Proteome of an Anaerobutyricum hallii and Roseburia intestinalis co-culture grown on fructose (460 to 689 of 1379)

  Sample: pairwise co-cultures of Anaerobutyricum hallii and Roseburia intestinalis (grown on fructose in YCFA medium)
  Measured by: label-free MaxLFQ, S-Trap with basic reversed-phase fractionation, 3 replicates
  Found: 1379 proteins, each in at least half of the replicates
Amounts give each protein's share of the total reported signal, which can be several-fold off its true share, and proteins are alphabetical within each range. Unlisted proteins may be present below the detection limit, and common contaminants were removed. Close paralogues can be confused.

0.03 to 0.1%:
id	protein_name	organism
WP_006855182.1	homoserine dehydrogenase	Roseburia intestinalis
WP_006855247.1	pyridoxal phosphate-dependent aminotransferase	Roseburia intestinalis
WP_006855296.1	ketoacyl-ACP synthase III	Roseburia intestinalis
WP_006855338.1	type III pantothenate kinase	Roseburia intestinalis
WP_006855346.1	D-2-hydroxyacid dehydrogenase	Roseburia intestinalis
WP_006855354.1	ABC transporter ATP-binding protein	Roseburia intestinalis
WP_006855621.1	methyl-accepting chemotaxis protein	Roseburia intestinalis
WP_006856220.1	O-acetylhomoserine aminocarboxypropyltransferase/cysteine synthase	Roseburia intestinalis
WP_006856302.1	proline--tRNA ligase	Roseburia intestinalis
WP_006856503.1	glycogen/starch/alpha-glucan phosphorylase	Roseburia intestinalis
WP_006856637.1	CDP-glucose 4,6-dehydratase	Roseburia intestinalis
WP_006856639.1	zinc-binding dehydrogenase	Roseburia intestinalis
WP_006856672.1	fibronectin type III domain protein	Roseburia intestinalis
WP_006857087.1	methionine--tRNA ligase	Roseburia intestinalis
WP_006857093.1	glycerol kinase GlpK	Roseburia intestinalis
WP_006857119.1	zinc ribbon domain-containing protein	Roseburia intestinalis
WP_006857409.1	aldo/keto reductase	Roseburia intestinalis
WP_006857489.1	flagellar hook-basal body complex protein	Roseburia intestinalis
WP_006857498.1	flagellar motor switch protein FliG	Roseburia intestinalis
WP_006857699.1	NUDIX hydrolase	Roseburia intestinalis
WP_006857727.1	fumarate hydratase	Roseburia intestinalis
WP_006858126.1	xylulokinase	Roseburia intestinalis
WP_006858586.1	nicotinate phosphoribosyltransferase	Roseburia intestinalis
WP_006858827.1	thioesterase family protein	Roseburia intestinalis
WP_015560247.1	GNAT family N-acetyltransferase	Roseburia intestinalis
WP_015561451.1	lactaldehyde reductase	Roseburia intestinalis
WP_021907073.1	NADH dehydrogenase	Anaerobutyricum hallii
WP_021908014.1	peptide deformylase	Anaerobutyricum hallii
WP_022113162.1	hypothetical protein	Roseburia intestinalis
WP_022113196.1	DNA polymerase III subunit beta	Roseburia intestinalis
WP_044998451.1	response regulator transcription factor	Roseburia intestinalis
WP_044998757.1	glycoside hydrolase family 31 protein	Roseburia intestinalis
WP_049938250.1	flagellar motor protein MotB	Roseburia intestinalis
WP_096240525.1	cysteine--tRNA ligase	Anaerobutyricum hallii
WP_096241298.1	hypothetical protein	Anaerobutyricum hallii
WP_096241359.1	hypothetical protein	Anaerobutyricum hallii
WP_096241404.1	50S ribosomal protein L9	Anaerobutyricum hallii
WP_118413000.1	peptide chain release factor 2	Roseburia intestinalis
WP_134523003.1	GerMN domain-containing protein	Roseburia intestinalis
WP_134523135.1	efflux RND transporter periplasmic adaptor subunit	Roseburia intestinalis
WP_134523267.1	aminoacyl-histidine dipeptidase	Roseburia intestinalis
WP_134523399.1	M42 family metallopeptidase	Roseburia intestinalis

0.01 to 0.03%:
gene_or_accession	description	organism
WP_006855174.1	phosphohydrolase	Roseburia intestinalis
WP_006855193.1	cell division ATP-binding protein FtsE	Roseburia intestinalis
WP_006855207.1	PBP1A family penicillin-binding protein	Roseburia intestinalis
WP_006855228.1	YegS/Rv2252/BmrU family lipid kinase	Roseburia intestinalis
WP_006855297.1	acetyl-CoA carboxylase carboxyl transferase subunit	Roseburia intestinalis
WP_006855357.1	3-deoxy-7-phosphoheptulonate synthase	Roseburia intestinalis
WP_006855362.1	SCP2 sterol-binding domain-containing protein	Roseburia intestinalis
WP_006855388.1	1,4-alpha-glucan branching protein GlgB	Roseburia intestinalis
WP_006855395.1	LCP family protein	Roseburia intestinalis
WP_006855401.1	bifunctional metallophosphatase/5'-nucleotidase	Roseburia intestinalis
WP_006855503.1	ATP-dependent Clp protease ATP-binding subunit ClpX	Roseburia intestinalis
WP_006855512.1	L,D-transpeptidase family protein	Roseburia intestinalis
WP_006855594.1	cyclodeaminase/cyclohydrolase family protein	Roseburia intestinalis
WP_006855625.1	glutamine--fructose-6-phosphate transaminase (isomerizing)	Roseburia intestinalis
WP_006855661.1	HDOD domain-containing protein	Roseburia intestinalis
WP_006855664.1	V-type ATP synthase subunit A	Roseburia intestinalis
WP_006855774.1	ABC transporter substrate-binding protein	Roseburia intestinalis
WP_006855820.1	DUF4317 domain-containing protein	Roseburia intestinalis
WP_006855862.1	cyclomaltodextrinase	Roseburia intestinalis
WP_006855869.1	hypothetical protein	Roseburia intestinalis
WP_006855921.1	DUF1653 domain-containing protein	Roseburia intestinalis
WP_006855961.1	glutamate-5-semialdehyde dehydrogenase	Roseburia intestinalis
WP_006856014.1	gluconate 5-dehydrogenase	Roseburia intestinalis
WP_006856054.1	DUF370 domain-containing protein	Roseburia intestinalis
WP_006856060.1	16S rRNA (guanine(966)-N(2))-methyltransferase RsmD	Roseburia intestinalis
WP_006856087.1		Roseburia intestinalis
WP_006856092.1	transcriptional repressor LexA	Roseburia intestinalis
WP_006856148.1	ATP-binding cassette domain-containing protein	Roseburia intestinalis
WP_006856207.1	low specificity L-threonine aldolase	Roseburia intestinalis
WP_006856260.1	cytidylate kinase-like family protein	Roseburia intestinalis
WP_006856320.1	ATP-dependent metallopeptidase FtsH/Yme1/Tma family protein	Roseburia intestinalis
WP_006856389.1	alpha-N-arabinofuranosidase	Roseburia intestinalis
WP_006856451.1	protein translocase subunit SecDF	Roseburia intestinalis
WP_006856486.1	asparagine--tRNA ligase	Roseburia intestinalis
WP_006856498.1	S1 RNA-binding domain-containing protein	Roseburia intestinalis
WP_006856568.1	peptidase T	Roseburia intestinalis
WP_006856627.1	LacI family transcriptional regulator	Roseburia intestinalis
WP_006856648.1	ABC transporter ATP-binding protein	Roseburia intestinalis
WP_006856684.1	hypothetical protein	Roseburia intestinalis
WP_006856690.1	glucose-1-phosphate thymidylyltransferase RfbA	Roseburia intestinalis
WP_006856776.1	ATP-binding cassette domain-containing protein	Roseburia intestinalis
WP_006856828.1	TrpB-like pyridoxal phosphate-dependent enzyme	Roseburia intestinalis
WP_006856833.1	TRAP transporter substrate-binding protein	Roseburia intestinalis
WP_006856875.1	alpha-mannosidase	Roseburia intestinalis
WP_006856926.1	hypothetical protein	Roseburia intestinalis
WP_006856974.1	hypothetical protein	Roseburia intestinalis
WP_006856981.1	chorismate synthase	Roseburia intestinalis
WP_006857083.1	methyl-accepting chemotaxis protein	Roseburia intestinalis
WP_006857146.1	tyrosine--tRNA ligase	Roseburia intestinalis
WP_006857212.1	sulfurtransferase-like selenium metabolism protein YedF	Roseburia intestinalis
WP_006857228.1	class I SAM-dependent rRNA methyltransferase	Roseburia intestinalis
WP_006857368.1	flagellar filament capping protein FliD	Roseburia intestinalis
WP_006857414.1	beta-glucosidase BglX	Roseburia intestinalis
WP_006857446.1	glucosamine-6-phosphate deaminase	Roseburia intestinalis
WP_006857470.1	chemotaxis protein CheD	Roseburia intestinalis
WP_006857471.1	chemotaxis protein CheC	Roseburia intestinalis
WP_006857475.1	flagellar biosynthesis protein FlhF	Roseburia intestinalis
WP_006857504.1	type I DNA topoisomerase	Roseburia intestinalis
WP_006857626.1	phosphopentomutase	Roseburia intestinalis
WP_006857663.1	ABC transporter ATP-binding protein	Roseburia intestinalis
WP_006857665.1	thiazole synthase	Roseburia intestinalis
WP_006857690.1	arginine--tRNA ligase	Roseburia intestinalis
WP_006857746.1	response regulator transcription factor	Roseburia intestinalis
WP_006857747.1	ParB/RepB/Spo0J family partition protein	Roseburia intestinalis
WP_006857779.1	fibronectin type III domain-containing protein	Roseburia intestinalis
WP_006857824.1	aminotransferase class I/II-fold pyridoxal phosphate-dependent enzyme	Roseburia intestinalis
WP_006857881.1	class II aldolase/adducin family protein	Roseburia intestinalis
WP_006857920.1	ribonuclease J	Roseburia intestinalis
WP_006857927.1	50S ribosomal protein L11 methyltransferase	Roseburia intestinalis
WP_006857932.1	ABC transporter substrate-binding protein/permease	Roseburia intestinalis
WP_006857936.1	bifunctional phosphoserine phosphatase/homoserine phosphotransferase ThrH	Roseburia intestinalis
WP_006857945.1	UDP-N-acetylmuramoyl-L-alanyl-D-glutamate--2,6-diaminopimelate ligase	Roseburia intestinalis
WP_006857952.1	phosphoenolpyruvate--protein phosphotransferase	Roseburia intestinalis
WP_006857960.1	ferrous iron transport protein B	Roseburia intestinalis
WP_006858022.1	cytidine deaminase	Roseburia intestinalis
WP_006858042.1	(d)CMP kinase	Roseburia intestinalis
WP_006858059.1	30S ribosome-binding factor RbfA	Roseburia intestinalis
WP_006858173.1	flavin reductase	Roseburia intestinalis
WP_006858183.1	beta-glucosidase	Roseburia intestinalis
WP_006858264.1	galactokinase	Roseburia intestinalis
WP_006858274.1	glycoside hydrolase family 43 protein	Roseburia intestinalis
WP_006858308.1	molybdopterin dehydrogenase	Roseburia intestinalis
WP_006858318.1	FAD-dependent oxidoreductase	Roseburia intestinalis
WP_006858323.1	rod shape-determining protein	Roseburia intestinalis
WP_006858332.1	YggS family pyridoxal phosphate-dependent enzyme	Roseburia intestinalis
WP_006858403.1	aspartate aminotransferase family protein	Roseburia intestinalis
WP_006858542.1	signal recognition particle-docking protein FtsY	Roseburia intestinalis
WP_006858543.1	ribonuclease III	Roseburia intestinalis
WP_006858553.1	ACT domain-containing protein	Roseburia intestinalis
WP_006858601.1	serine hydrolase	Roseburia intestinalis
WP_006858603.1	S-methyl-5-thioribose-1-phosphate isomerase	Roseburia intestinalis
WP_006858608.1	RNA-binding transcriptional accessory protein	Roseburia intestinalis
WP_006858809.1	Dabb family protein	Roseburia intestinalis
WP_006858832.1	Asp-tRNA(Asn)/Glu-tRNA(Gln) amidotransferase subunit GatB	Roseburia intestinalis
WP_006858915.1	DUF5050 domain-containing protein	Roseburia intestinalis
WP_006858921.1	RNA degradosome polyphosphate kinase	Roseburia intestinalis
WP_006858975.1	hypothetical protein	Roseburia intestinalis
WP_006858988.1	4-alpha-glucanotransferase	Roseburia intestinalis
WP_006859003.1	HD domain-containing protein	Roseburia intestinalis
WP_006859040.1	adenosine deaminase	Roseburia intestinalis
WP_006859076.1	ribosome biogenesis GTPase Der	Roseburia intestinalis
WP_006859256.1	Stk1 family PASTA domain-containing Ser/Thr kinase	Roseburia intestinalis
WP_006859343.1	alanine racemase	Roseburia intestinalis
WP_006859602.1	serine hydrolase	Roseburia intestinalis
WP_006859603.1	serine hydrolase	Roseburia intestinalis
WP_015520616.1	3-deoxy-7-phosphoheptulonate synthase	Roseburia intestinalis
WP_015520760.1	FAD-dependent thymidylate synthase	Roseburia intestinalis
WP_015521280.1	phosphate acyltransferase PlsX	Roseburia intestinalis
WP_015521301.1	YlbF family regulator	Roseburia intestinalis
WP_015521386.1	chromosomal replication initiator protein DnaA	Roseburia intestinalis
WP_015521580.1	amidophosphoribosyltransferase	Roseburia intestinalis
WP_015521587.1	galactose mutarotase	Roseburia intestinalis
WP_015559611.1	radical SAM protein	Roseburia intestinalis
WP_015559802.1	pyrroline-5-carboxylate reductase	Roseburia intestinalis
WP_015560000.1	nitroreductase family protein	Roseburia intestinalis
WP_015560062.1	DUF1015 domain-containing protein	Roseburia intestinalis
WP_015560537.1	molybdopterin-dependent oxidoreductase	Roseburia intestinalis
WP_015561246.1	V-type ATP synthase subunit B	Roseburia intestinalis
WP_015561450.1	adenylosuccinate lyase	Roseburia intestinalis
WP_021906139.1	arginine--tRNA ligase	Anaerobutyricum hallii
WP_021906536.1	bifunctional phosphoserine phosphatase/homoserine phosphotransferase ThrH	Anaerobutyricum hallii
WP_021907010.1	diol dehydratase reactivase subunit alpha	Anaerobutyricum hallii
WP_021907209.1	NADPH-dependent 7-cyano-7-deazaguanine reductase QueF	Anaerobutyricum hallii
WP_021907388.1	aspartate 1-decarboxylase	Anaerobutyricum hallii
WP_021907411.1	Mrp/NBP35 family ATP-binding protein	Anaerobutyricum hallii
WP_021908301.1	glucose-1-phosphate thymidylyltransferase RfbA	Anaerobutyricum hallii
WP_022112245.1	glutamate synthase large subunit	Roseburia intestinalis
WP_022112300.1	ABC transporter substrate-binding protein	Roseburia intestinalis
WP_022112518.1	flavodoxin-dependent (E)-4-hydroxy-3-methylbut-2-enyl-diphosphate synthase	Roseburia intestinalis
WP_044998456.1	DeoR/GlpR transcriptional regulator	Roseburia intestinalis
WP_044998481.1	pyroglutamyl-peptidase I	Roseburia intestinalis
WP_044998499.1	glycosidase	Roseburia intestinalis
WP_044998503.1	aminopeptidase	Roseburia intestinalis
WP_044998653.1	tagaturonate reductase	Roseburia intestinalis
WP_044998696.1	YicC family protein	Roseburia intestinalis
WP_044998768.1	glycoside hydrolase family 13 protein	Roseburia intestinalis
WP_044998913.1	hypothetical protein	Roseburia intestinalis
WP_044999422.1	N-acetyl-gamma-glutamyl-phosphate reductase	Roseburia intestinalis
WP_044999432.1	elongation factor 4	Roseburia intestinalis
WP_044999448.1	phosphomethylpyrimidine synthase ThiC	Roseburia intestinalis
WP_055193790.1	ATP-dependent metallopeptidase FtsH/Yme1/Tma family protein	Roseburia intestinalis
WP_055194038.1	UDP-galactopyranose mutase	Roseburia intestinalis
WP_082241381.1	bifunctional glutamate N-acetyltransferase/amino-acid acetyltransferase ArgJ	Roseburia intestinalis
WP_096238873.1	methionine--tRNA ligase	Anaerobutyricum hallii
WP_096238977.1	precorrin-4 C(11)-methyltransferase	Anaerobutyricum hallii
WP_096239069.1	1-phosphofructokinase	Anaerobutyricum hallii
WP_096239072.1	HIT family protein	Anaerobutyricum hallii
WP_096239076.1	3-methyl-2-oxobutanoate hydroxymethyltransferase	Anaerobutyricum hallii
WP_096239098.1	peptide chain release factor 1	Anaerobutyricum hallii
WP_096239215.1	type I 3-dehydroquinate dehydratase	Anaerobutyricum hallii
WP_096239237.1	ATP-binding cassette domain-containing protein	Anaerobutyricum hallii
WP_096239263.1	hydrogenase expression/formation protein HypE	Anaerobutyricum hallii
WP_096239281.1	DNA-directed RNA polymerase subunit omega	Anaerobutyricum hallii
WP_096239332.1	aminotransferase	Anaerobutyricum hallii
WP_096239364.1	ATP-dependent Clp protease ATP-binding subunit ClpX	Anaerobutyricum hallii
WP_096239398.1	3-isopropylmalate dehydratase small subunit	Anaerobutyricum hallii
WP_096239399.1	homoaconitate hydratase family protein	Anaerobutyricum hallii
WP_096239437.1	redox-sensing transcriptional repressor Rex	Anaerobutyricum hallii
WP_096239448.1	acetyl-CoA carboxylase biotin carboxyl carrier protein	Anaerobutyricum hallii
WP_096239503.1	molybdopterin-dependent oxidoreductase	Anaerobutyricum hallii
WP_096239578.1	phenylacetate--CoA ligase	Anaerobutyricum hallii
WP_096239614.1	translation initiation factor IF-2	Anaerobutyricum hallii
WP_096239679.1	amino acid ABC transporter ATP-binding protein	Anaerobutyricum hallii
WP_096239683.1	glutamate-5-semialdehyde dehydrogenase	Anaerobutyricum hallii
WP_096239708.1	O-acetylhomoserine aminocarboxypropyltransferase/cysteine synthase	Anaerobutyricum hallii
WP_096239737.1	DAK2 domain-containing protein	Anaerobutyricum hallii
WP_096240228.1	UDP-N-acetylglucosamine pyrophosphorylase	Anaerobutyricum hallii
WP_096240406.1	molecular chaperone DnaJ	Anaerobutyricum hallii
WP_096240410.1	nucleotide exchange factor GrpE	Anaerobutyricum hallii
WP_096240489.1	glutamine--tRNA ligase/YqeY domain fusion protein	Anaerobutyricum hallii
WP_096240523.1	23S rRNA (guanosine(2251)-2'-O)-methyltransferase RlmB	Anaerobutyricum hallii
WP_096240846.1	histidine--tRNA ligase	Anaerobutyricum hallii
WP_096240931.1	GatB/YqeY domain-containing protein	Anaerobutyricum hallii
WP_096241187.1	oligopeptide transporter, OPT family	Anaerobutyricum hallii
WP_096241217.1	cysteine desulfurase NifS	Anaerobutyricum hallii
WP_096241254.1	formate C-acetyltransferase	Anaerobutyricum hallii
WP_096241308.1	isoleucine--tRNA ligase	Anaerobutyricum hallii
WP_096241310.1	nicotinate phosphoribosyltransferase	Anaerobutyricum hallii
WP_096241390.1	hypothetical protein	Anaerobutyricum hallii
WP_096241521.1	HPr(Ser) kinase/phosphatase	Anaerobutyricum hallii
WP_096241539.1	UDP-N-acetylmuramoyl-L-alanyl-D-glutamate--2,6-diaminopimelate ligase	Anaerobutyricum hallii
WP_118487988.1	glycogen synthase GlgA	Roseburia intestinalis
WP_118772622.1	HAMP domain-containing protein	Roseburia intestinalis
WP_134523252.1	chemotaxis protein	Roseburia intestinalis
WP_134523325.1	DegV family protein	Roseburia intestinalis
WP_134523401.1	ribonuclease HII	Roseburia intestinalis
WP_134523412.1	bifunctional (p)ppGpp synthetase/guanosine-3',5'-bis(diphosphate) 3'-pyrophosphohydrolase	Roseburia intestinalis
WP_134523425.1	peptidyl-prolyl cis-trans isomerase	Roseburia intestinalis